## Caenorhabditis elegans aly-1, Ref/ALY RNA export adaptor family

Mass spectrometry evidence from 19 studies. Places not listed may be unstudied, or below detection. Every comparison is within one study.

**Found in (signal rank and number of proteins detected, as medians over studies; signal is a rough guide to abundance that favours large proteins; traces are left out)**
• embryo — #740 of 1900 (1 study)
• whole organism — #1200 of 3800 (5 studies, 750 to 1800)
• young adult — #1800 of 5200 (2 studies, 1700 to 1800)
• larva — #1600 of 3300 (1 study)
• whole animal — #2100 of 5000 (3 studies, 1800 to 2600)
• whole body — #2400 of 5100 (4 studies, 2100 to 2700)

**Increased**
• UV-B (60 mJ/cm2, 6 h) vs mock treatment, in whole L1 larvae of Caenorhabditis elegans (wild type N2): 2.6x (n=5)
• UV-B (60 mJ/cm2, 6 h) vs mock treatment, in whole L1 larvae of Caenorhabditis elegans lin-52(n771) mutants: 2.9x (n=5)
• day 6 vs day 0, wild type, in insoluble protein aggregates from Caenorhabditis elegans: 5.9x (n=3)
• ufd-3 mutant vs wild type, in whole Caenorhabditis elegans worms: 2.1x (n=3)
• added Hsp16.2 vs no added chaperone, in insoluble fraction of lysate from non-synchronized hsp-17 deletion Caenorhabditis elegans heated at 37 °C: 4.1x (n=4)

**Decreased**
• added Hsp17 vs no added chaperone, in soluble fraction of lysate from non-synchronized hsp-17 deletion Caenorhabditis elegans heated at 37 °C: 1.6x (n=4)

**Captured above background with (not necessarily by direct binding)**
• UV-crosslinked vs non-crosslinked oligo(dT) capture, wild type, in oligo(dT) pull-downs from young adult wild-type Caenorhabditis elegans worms: 7.3x (n=2)
• UV-crosslinked vs non-crosslinked oligo(dT) capture, vhl-1(ok161) mutant, in oligo(dT) pull-downs from young adult vhl-1(ok161) mutant Caenorhabditis elegans worms: 9.2x (n=2)